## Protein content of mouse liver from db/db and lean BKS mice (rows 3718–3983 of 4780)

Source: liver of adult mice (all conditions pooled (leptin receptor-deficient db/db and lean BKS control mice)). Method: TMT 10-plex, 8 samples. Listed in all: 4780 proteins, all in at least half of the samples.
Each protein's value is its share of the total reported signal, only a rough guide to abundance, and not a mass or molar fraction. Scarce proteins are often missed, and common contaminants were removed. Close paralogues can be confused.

| rank | gene | description | amount (ppm) |
| --- | --- | --- | --- |
| 3718 | Reep6 | Receptor expression-enhancing protein 6 | 41 |
| 3719 | Ppfia3 | Liprin-alpha-3 | 41 |
| 3720 | Rbm17 | Splicing factor 45 | 41 |
| 3721 | Dnmbp | Dynamin-binding protein | 41 |
| 3722 | Pqbp1 | Polyglutamine-binding protein 1 | 41 |
| 3723 | Tmem120a | Transmembrane protein 120A | 41 |
| 3724 | Rsl1d1 | Ribosomal L1 domain-containing protein 1 | 41 |
| 3725 | Ipo11 | Importin-11 | 41 |
| 3726 | Nptn | Neuroplastin | 41 |
| 3727 | Rprd1a | Regulation of nuclear pre-mRNA domain-containing protein 1A | 41 |
| 3728 | Aamdc | Mth938 domain-containing protein | 41 |
| 3729 | Cpb2 | Carboxypeptidase B2 | 41 |
| 3730 | Larp4b | La-related protein 4B | 41 |
| 3731 | Srpk2 | SRSF protein kinase 2 | 41 |
| 3732 | Gfra1 | GDNF family receptor alpha-1 | 41 |
| 3733 | Atp9b | Probable phospholipid-transporting ATPase IIB | 41 |
| 3734 | Specc1l | Cytospin-A | 41 |
| 3735 | Arhgef10l | Rho guanine nucleotide exchange factor 10-like protein | 41 |
| 3736 | Nvl | Nuclear valosin-containing protein-like | 41 |
| 3737 | Septin4 | Septin-4 | 40 |
| 3738 | Vrk3 | Serine/threonine-protein kinase VRK3 | 40 |
| 3739 | Exoc6 | Exocyst complex component 6 | 40 |
| 3740 | Nr3c1 | Glucocorticoid receptor | 40 |
| 3741 | Ighg/Ighg2a | Ig gamma-2A chain C region secreted form | 40 |
| 3742 | Csnk1g2/Csnk1g3/Csnk1g1 | Casein kinase I isoform gamma-2 | 40 |
| 3743 | Ranbp10 | Ran-binding protein 10 | 40 |
| 3744 | Ormdl3 | ORM1-like protein 3 | 40 |
| 3745 | Abhd12 | Lysophosphatidylserine lipase ABHD12 | 40 |
| 3746 | Nrbf2 | Nuclear receptor-binding factor 2 | 40 |
| 3747 | Ctss | Cathepsin S | 40 |
| 3748 | Wdr82 | WD repeat-containing protein 82 | 40 |
| 3749 | Vps39 | Vam6/Vps39-like protein | 40 |
| 3750 | Scd1/Scd3/Scd2 | Acyl-CoA desaturase 1 | 40 |
| 3751 | B4galnt1 | Beta-1,4 N-acetylgalactosaminyltransferase 1 | 40 |
| 3752 | Als2cl | ALS2 C-terminal-like protein | 40 |
| 3753 | Nt5c2 | Cytosolic purine 5'-nucleotidase | 40 |
| 3754 | Retreg2 | Reticulophagy regulator 2 | 40 |
| 3755 | Rps25 | Small ribosomal subunit protein eS25 | 40 |
| 3756 | Ints10 | Integrator complex subunit 10 | 40 |
| 3757 | Smap | Small acidic protein | 40 |
| 3758 | Faf1 | FAS-associated factor 1 | 40 |
| 3759 | Triobp | TRIO and F-actin-binding protein | 40 |
| 3760 | Poglut3 | Protein O-glucosyltransferase 3 | 40 |
| 3761 | Bysl | Bystin | 40 |
| 3762 | Gucy1a1 | Guanylate cyclase soluble subunit alpha-1 | 40 |
| 3763 | Tmem102 | Transmembrane protein 102 | 40 |
| 3764 | Gdpgp1 | GDP-D-glucose phosphorylase 1 | 39 |
| 3765 | S100a13 | Protein S100-A13 | 39 |
| 3766 | Ppp1r8 | Nuclear inhibitor of protein phosphatase 1 | 39 |
| 3767 | Pcnt | Pericentrin | 39 |
| 3768 | Crlf3 | Cytokine receptor-like factor 3 | 39 |
| 3769 | Kdm1a | Lysine-specific histone demethylase 1A | 39 |
| 3770 | H1-1 | Histone H1.1 | 39 |
| 3771 | Tbl3 | Transducin beta-like protein 3 | 39 |
| 3772 | Lias | Lipoyl synthase, mitochondrial | 39 |
| 3773 | Grsf1 | G-rich sequence factor 1 | 39 |
| 3774 | Ca8 | Carbonic anhydrase-related protein | 39 |
| 3775 | Stambp | STAM-binding protein | 39 |
| 3776 | C2cd2l | Phospholipid transfer protein C2CD2L | 39 |
| 3777 | Ctdsp1 | Carboxy-terminal domain RNA polymerase II polypeptide A small phosphatase 1 | 39 |
| 3778 | Stard4 | StAR-related lipid transfer protein 4 | 39 |
| 3779 | Q8WUR0 | Protein C19orf12 homolog | 39 |
| 3780 | Pex13 | Peroxisomal membrane protein PEX13 | 39 |
| 3781 | Timm8b | Mitochondrial import inner membrane translocase subunit Tim8 B | 39 |
| 3782 | Ube2g1 | Ubiquitin-conjugating enzyme E2 G1 | 39 |
| 3783 | Ppp1r12c | Protein phosphatase 1 regulatory subunit 12C | 39 |
| 3784 | Atp2c1 | Calcium-transporting ATPase type 2C member 1 | 39 |
| 3785 | Galnt1 | Polypeptide N-acetylgalactosaminyltransferase 1 | 39 |
| 3786 | Ankrd11 | Ankyrin repeat domain-containing protein 11 | 39 |
| 3787 | Lrsam1 | E3 ubiquitin-protein ligase LRSAM1 | 39 |
| 3788 | Rab33b | Ras-related protein Rab-33B | 39 |
| 3789 | Mtss1 | Protein MTSS 1 | 38 |
| 3790 | Apof | Apolipoprotein F | 38 |
| 3791 | Vnn1 | Pantetheinase | 38 |
| 3792 | Ilvbl | 2-hydroxyacyl-CoA lyase 2 | 38 |
| 3793 | Nubp1 | Cytosolic Fe-S cluster assembly factor NUBP1 | 38 |
| 3794 | Ostf1 | Osteoclast-stimulating factor 1 | 38 |
| 3795 | Prmt3 | Protein arginine N-methyltransferase 3 | 38 |
| 3796 | Lamtor5 | Ragulator complex protein LAMTOR5 | 38 |
| 3797 | Ptgs1 | Prostaglandin G/H synthase 1 | 38 |
| 3798 | Pid1 | PTB-containing, cubilin and LRP1-interacting protein | 38 |
| 3799 | Srsf9 | Serine/arginine-rich splicing factor 9 | 38 |
| 3800 | Oasl1 | 2'-5'-oligoadenylate synthase-like protein 1 | 38 |
| 3801 | Spout1 | 28S rRNA (uridine-N(3))-methyltransferase | 38 |
| 3802 | Wwp1 | NEDD4-like E3 ubiquitin-protein ligase WWP1 | 38 |
| 3803 | Pkn1 | Serine/threonine-protein kinase N1 | 38 |
| 3804 | Ddx42 | ATP-dependent RNA helicase DDX42 | 38 |
| 3805 | Rufy1 | RUN and FYVE domain-containing protein 1 | 38 |
| 3806 | Msmo1 | Methylsterol monooxygenase 1 | 38 |
| 3807 | Fam107b | Protein FAM107B | 38 |
| 3808 | Mtatp8 | ATP synthase F(0) complex subunit 8 | 38 |
| 3809 | Ppan | Suppressor of SWI4 1 homolog | 38 |
| 3810 | Lgals2 | Galectin-2 | 38 |
| 3811 | Ncstn | Nicastrin | 38 |
| 3812 | Zc3h11a | Zinc finger CCCH domain-containing protein 11A | 38 |
| 3813 | Rps6kb1 | Ribosomal protein S6 kinase beta-1 | 38 |
| 3814 | Utp14a | U3 small nucleolar RNA-associated protein 14 homolog A | 38 |
| 3815 | Opa3 | Optic atrophy 3 protein homolog | 37 |
| 3816 | Llgl2 | LLGL scribble cell polarity complex component 2 | 37 |
| 3817 | Magi1 | Membrane-associated guanylate kinase, WW and PDZ domain-containing protein 1 | 37 |
| 3818 | Pfkfb2 | 6-phosphofructo-2-kinase/fructose-2,6-bisphosphatase 2 | 37 |
| 3819 | Dapk1 | Death-associated protein kinase 1 | 37 |
| 3820 | Psph | Phosphoserine phosphatase | 37 |
| 3821 | Pip4k2a | Phosphatidylinositol 5-phosphate 4-kinase type-2 alpha | 37 |
| 3822 | Hypk | Huntingtin-interacting protein K | 37 |
| 3823 | Pnlip | Pancreatic triacylglycerol lipase | 37 |
| 3824 | Pdk4 | [Pyruvate dehydrogenase (acetyl-transferring)] kinase isozyme 4, mitochondrial | 37 |
| 3825 | Uqcrq | Cytochrome b-c1 complex subunit 8 | 37 |
| 3826 | Clns1a | Methylosome subunit pICln | 37 |
| 3827 | Q91WE4 | UPF0729 protein C18orf32 homolog | 37 |
| 3828 | Fmnl2 | Formin-like protein 2 | 37 |
| 3829 | Lsm6 | U6 snRNA-associated Sm-like protein LSm6 | 37 |
| 3830 | Il6st | Interleukin-6 receptor subunit beta | 37 |
| 3831 | Vps8 | Vacuolar protein sorting-associated protein 8 homolog | 37 |
| 3832 | Cnot3 | CCR4-NOT transcription complex subunit 3 | 37 |
| 3833 | Pi4kb | Phosphatidylinositol 4-kinase beta | 37 |
| 3834 | Mcfd2 | Multiple coagulation factor deficiency protein 2 homolog | 37 |
| 3835 | Ubqln2 | Ubiquilin-2 | 37 |
| 3836 | Elovl6 | Very long chain fatty acid elongase 6 | 37 |
| 3837 | Nub1 | NEDD8 ultimate buster 1 | 37 |
| 3838 | Hpcal1 | Hippocalcin-like protein 1 | 37 |
| 3839 | Smad3 | Mothers against decapentaplegic homolog 3 | 37 |
| 3840 | Noa1 | Nitric oxide-associated protein 1 | 37 |
| 3841 | Trappc6b | Trafficking protein particle complex subunit 6B | 37 |
| 3842 | Ebpl | Emopamil-binding protein-like | 37 |
| 3843 | Plxna1 | Plexin-A1 | 37 |
| 3844 | Eef2k | Eukaryotic elongation factor 2 kinase | 37 |
| 3845 | Vps54 | Vacuolar protein sorting-associated protein 54 | 37 |
| 3846 | Tmem97 | Sigma intracellular receptor 2 | 37 |
| 3847 | Sf3b5 | Splicing factor 3B subunit 5 | 37 |
| 3848 | Apoa2 | Apolipoprotein A-II | 37 |
| 3849 | Homer3 | Homer protein homolog 3 | 37 |
| 3850 | Wdr41 | WD repeat-containing protein 41 | 36 |
| 3851 | Saa4 | Serum amyloid A-4 protein | 36 |
| 3852 | Sdr42e1 | Short-chain dehydrogenase/reductase family 42E member 1 | 36 |
| 3853 | Rfk | Riboflavin kinase | 36 |
| 3854 | Rfc2 | Replication factor C subunit 2 | 36 |
| 3855 | Dpp8 | Dipeptidyl peptidase 8 | 36 |
| 3856 | Gltpd2 | Glycolipid transfer protein domain-containing protein 2 | 36 |
| 3857 | Rab3ip | Rab-3A-interacting protein | 36 |
| 3858 | Kif2a | Kinesin-like protein KIF2A | 36 |
| 3859 | Cpn2 | Carboxypeptidase N subunit 2 | 36 |
| 3860 | Smarce1 | SWI/SNF-related matrix-associated actin-dependent regulator of chromatin subfamily E member 1 | 36 |
| 3861 | Ints11 | Integrator complex subunit 11 | 36 |
| 3862 | Wdr26 | WD repeat-containing protein 26 | 36 |
| 3863 | Nudt2 | Bis(5'-nucleosyl)-tetraphosphatase [asymmetrical] | 36 |
| 3864 | Abcg5 | ATP-binding cassette sub-family G member 5 | 36 |
| 3865 | Ap1s2/Ap1s1/Ap1s3 | AP-1 complex subunit sigma-2 | 36 |
| 3866 | Hspb8 | Heat shock protein beta-8 | 36 |
| 3867 | Map1s | Microtubule-associated protein 1S | 36 |
| 3868 | Mgat1 | Alpha-1,3-mannosyl-glycoprotein 2-beta-N-acetylglucosaminyltransferase | 36 |
| 3869 | Dab2 | Disabled homolog 2 | 36 |
| 3870 | Rbm19 | Probable RNA-binding protein 19 | 36 |
| 3871 | Srek1 | Splicing regulatory glutamine/lysine-rich protein 1 | 36 |
| 3872 | Aup1 | Lipid droplet-regulating VLDL assembly factor AUP1 | 36 |
| 3873 | Nipbl | Nipped-B-like protein | 36 |
| 3874 | Sh3glb1 | Endophilin-B1 | 36 |
| 3875 | Pts | 6-pyruvoyl tetrahydrobiopterin synthase | 36 |
| 3876 | Uqcc1 | Ubiquinol-cytochrome c reductase complex assembly factor 1 | 36 |
| 3877 | Rasa3 | Ras GTPase-activating protein 3 | 36 |
| 3878 | Ttc4 | Tetratricopeptide repeat protein 4 | 36 |
| 3879 | Engase | Cytosolic endo-beta-N-acetylglucosaminidase | 36 |
| 3880 | Rnaset2b/Rnaset2a | Ribonuclease T2-B | 36 |
| 3881 | Coro2b | Coronin-2B | 36 |
| 3882 | Srd5a1 | 3-oxo-5-alpha-steroid 4-dehydrogenase 1 | 36 |
| 3883 | Pabpn1 | Polyadenylate-binding protein 2 | 36 |
| 3884 | Nudcd2 | NudC domain-containing protein 2 | 36 |
| 3885 | Anapc1 | Anaphase-promoting complex subunit 1 | 36 |
| 3886 | Vil1 | Villin-1 | 35 |
| 3887 | Cdipt | CDP-diacylglycerol--inositol 3-phosphatidyltransferase | 35 |
| 3888 | Trim14 | Tripartite motif-containing protein 14 | 35 |
| 3889 | Dlgap4 | Disks large-associated protein 4 | 35 |
| 3890 | Lama4 | Laminin subunit alpha-4 | 35 |
| 3891 | Rbm27 | RNA-binding protein 27 | 35 |
| 3892 | Fibp | Acidic fibroblast growth factor intracellular-binding protein | 35 |
| 3893 | Trappc5 | Trafficking protein particle complex subunit 5 | 35 |
| 3894 | Tjp3 | Tight junction protein ZO-3 | 35 |
| 3895 | Snapin | SNARE-associated protein Snapin | 35 |
| 3896 | Tep1 | Telomerase protein component 1 | 35 |
| 3897 | Selenof | Selenoprotein F | 35 |
| 3898 | Bfar | Bifunctional apoptosis regulator | 35 |
| 3899 | Mcee | Methylmalonyl-CoA epimerase, mitochondrial | 35 |
| 3900 | Mkrn2 | E3 ubiquitin-protein ligase makorin-2 | 35 |
| 3901 | Phlda1 | Pleckstrin homology-like domain family A member 1 | 35 |
| 3902 | Bcap29 | B-cell receptor-associated protein 29 | 35 |
| 3903 | Lman2l | VIP36-like protein | 35 |
| 3904 | Bad | Bcl2-associated agonist of cell death | 35 |
| 3905 | Wdr89 | WD repeat-containing protein 89 | 35 |
| 3906 | Ddx27 | Probable ATP-dependent RNA helicase DDX27 | 35 |
| 3907 | Scaf4 | SR-related and CTD-associated factor 4 | 35 |
| 3908 | Asap2 | Arf-GAP with SH3 domain, ANK repeat and PH domain-containing protein 2 | 34 |
| 3909 | Top3b | DNA topoisomerase 3-beta-1 | 34 |
| 3910 | Camsap3 | Calmodulin-regulated spectrin-associated protein 3 | 34 |
| 3911 | Cda | Cytidine deaminase | 34 |
| 3912 | Nos1ap | Carboxyl-terminal PDZ ligand of neuronal nitric oxide synthase protein | 34 |
| 3913 | Lipt2 | Octanoyl-[acyl-carrier-protein]:protein N-octanoyltransferase LIPT2, mitochondrial | 34 |
| 3914 | Pex26 | Peroxisome assembly protein 26 | 34 |
| 3915 | Nrbp1 | Nuclear receptor-binding protein | 34 |
| 3916 | Dhrs3 | Short-chain dehydrogenase/reductase 3 | 34 |
| 3917 | Atp7b | Copper-transporting ATPase 2 | 34 |
| 3918 | Rad21 | Double-strand-break repair protein rad21 homolog | 34 |
| 3919 | Ypel5 | Protein yippee-like 5 | 34 |
| 3920 | Arl3 | ADP-ribosylation factor-like protein 3 | 34 |
| 3921 | Dohh | Deoxyhypusine hydroxylase | 34 |
| 3922 | Lum | Lumican | 34 |
| 3923 | Ntpcr | Cancer-related nucleoside-triphosphatase homolog | 34 |
| 3924 | Ighg2b | Immunoglobulin heavy constant gamma 2B | 34 |
| 3925 | Alg3 | Dol-P-Man:Man(5)GlcNAc(2)-PP-Dol alpha-1,3-mannosyltransferase | 34 |
| 3926 | Tyw5 | tRNA wybutosine-synthesizing protein 5 | 34 |
| 3927 | C1s1/C1s2 | Complement C1s-1 subcomponent | 34 |
| 3928 | Strbp | Spermatid perinuclear RNA-binding protein | 34 |
| 3929 | Psmb9 | Proteasome subunit beta type-9 | 34 |
| 3930 | Ndrg3 | Protein NDRG3 | 34 |
| 3931 | Plxnb1 | Plexin-B1 | 34 |
| 3932 | Mpo | Myeloperoxidase | 34 |
| 3933 | Dynlrb1 | Dynein light chain roadblock-type 1 | 34 |
| 3934 | Msh6 | DNA mismatch repair protein Msh6 | 33 |
| 3935 | Tsc1 | Hamartin | 33 |
| 3936 | Heatr6 | HEAT repeat-containing protein 6 | 33 |
| 3937 | Camk2g | Calcium/calmodulin-dependent protein kinase type II subunit gamma | 33 |
| 3938 | Prkca | Protein kinase C alpha type | 33 |
| 3939 | Gatm | Glycine amidinotransferase, mitochondrial | 33 |
| 3940 | Vamp2 | Vesicle-associated membrane protein 2 | 33 |
| 3941 | Mb | Myoglobin | 33 |
| 3942 | Slc44a1 | Choline transporter-like protein 1 | 33 |
| 3943 | F7 | Coagulation factor VII | 33 |
| 3944 | Hdac2 | Histone deacetylase 2 | 33 |
| 3945 | Ubap2l | Ubiquitin-associated protein 2-like | 33 |
| 3946 | Lipc | Hepatic triacylglycerol lipase | 33 |
| 3947 | Pdpk1 | 3-phosphoinositide-dependent protein kinase 1 | 33 |
| 3948 | Bhmt2 | S-methylmethionine--homocysteine S-methyltransferase BHMT2 | 33 |
| 3949 | Nubp2 | Cytosolic Fe-S cluster assembly factor NUBP2 | 33 |
| 3950 | Cdc34 | Ubiquitin-conjugating enzyme E2 R1 | 33 |
| 3951 | Isca1 | Iron-sulfur cluster assembly 1 homolog, mitochondrial | 33 |
| 3952 | Pds5b | Sister chromatid cohesion protein PDS5 homolog B | 33 |
| 3953 | Csnk1d/Csnk1e | Casein kinase I isoform delta | 33 |
| 3954 | Ipo8 | Importin-8 | 33 |
| 3955 | Marcks | Myristoylated alanine-rich C-kinase substrate | 33 |
| 3956 | Mapre2 | Microtubule-associated protein RP/EB family member 2 | 33 |
| 3957 | Trim56 | E3 ubiquitin-protein ligase TRIM56 | 33 |
| 3958 | Srxn1 | Sulfiredoxin-1 | 33 |
| 3959 | P2rx4 | P2X purinoceptor 4 | 33 |
| 3960 | Coa5 | Cytochrome c oxidase assembly factor 5 | 33 |
| 3961 | Gucy1b1 | Guanylate cyclase soluble subunit beta-1 | 33 |
| 3962 | Cpeb2 | Cytoplasmic polyadenylation element-binding protein 2 | 33 |
| 3963 | Alkbh7 | Alpha-ketoglutarate-dependent dioxygenase alkB homolog 7, mitochondrial | 33 |
| 3964 | Uqcc2 | Ubiquinol-cytochrome c reductase complex assembly factor 2 | 33 |
| 3965 | Dguok | Deoxyguanosine kinase, mitochondrial | 33 |
| 3966 | Mrps28 | Small ribosomal subunit protein bS1m | 33 |
| 3967 | Bsdc1 | BSD domain-containing protein 1 | 33 |
| 3968 | Thada | tRNA (32-2'-O)-methyltransferase regulator THADA | 32 |
| 3969 | Capn7 | Calpain-7 | 32 |
| 3970 | Rcc1l | RCC1-like G exchanging factor-like protein | 32 |
| 3971 | Lrat | Lecithin retinol acyltransferase | 32 |
| 3972 | Tspan8 | Tetraspanin-8 | 32 |
| 3973 | Fdft1 | Squalene synthase | 32 |
| 3974 | Ogfod3 | 2-oxoglutarate and iron-dependent oxygenase domain-containing protein 3 | 32 |
| 3975 | Nol6 | Nucleolar protein 6 | 32 |
| 3976 | Pdcd5 | Programmed cell death protein 5 | 32 |
| 3977 | Ythdc2 | 3'-5' RNA helicase YTHDC2 | 32 |
| 3978 | Slc12a4/Slc12a6 | Solute carrier family 12 member 4 | 32 |
| 3979 | Cog8 | Conserved oligomeric Golgi complex subunit 8 | 32 |
| 3980 | Mrps25 | Small ribosomal subunit protein mS25 | 32 |
| 3981 | Tmprss6 | Transmembrane protease serine 6 | 32 |
| 3982 | Trub1 | Pseudouridylate synthase TRUB1 | 32 |
| 3983 | F12 | Coagulation factor XII | 32 |